== Ep400 E1A-binding protein p400, Rattus norvegicus ==

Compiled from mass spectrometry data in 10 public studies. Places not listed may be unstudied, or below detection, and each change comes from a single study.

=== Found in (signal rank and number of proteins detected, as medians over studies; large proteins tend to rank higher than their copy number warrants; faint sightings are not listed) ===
  thymus  #1700 of 3800 (1 study)
  R28 cells  #1800 of 4200 (1 study)
  heart primordium  #2600 of 7200 (1 study)
  INS-1 cells  #2300 of 5000 (1 study)
  Sertoli cells  #2400 of 4400 (1 study)
  spermatocytes  #2500 of 4300 (1 study)
  primitive heart tube  #3200 of 7100 (1 study)
  INS-1E cells  #4400 of 10000 (1 study)
  neurointermediate lobe of pituitary  #4400 of 7400 (2 studies, 3800 to 5000)
  heart  #4500 of 6700 (1 study)

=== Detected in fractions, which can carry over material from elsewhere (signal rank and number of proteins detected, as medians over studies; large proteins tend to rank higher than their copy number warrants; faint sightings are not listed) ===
  INS-1E cells, membranes  #2200 of 9300 (1 study)

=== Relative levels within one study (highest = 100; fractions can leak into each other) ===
  fractions of INS-1E cells: membranes 100, nucleus 64, whole 35, cytoplasm 6

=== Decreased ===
  3 days of differentiation vs undifferentiated myoblasts [membrane-enriched fraction of rat L6 myoblast cell line differentiated into myotubes]: 1.4-fold (n=3)
  7-day myotubes vs undifferentiated myoblasts [membrane-enriched fraction of rat L6 myoblast cell line differentiated into myotubes]: 1.4-fold (n=3)

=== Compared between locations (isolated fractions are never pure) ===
  cytoplasm vs total lysate [Rattus norvegicus INS-1E cells]: 8.2-fold lower (n=3)
  membrane fraction vs total lysate [Rattus norvegicus INS-1E cells]: 2.3-fold higher (n=3)
  nucleus vs total lysate [Rattus norvegicus INS-1E cells]: 1.7-fold higher (n=3)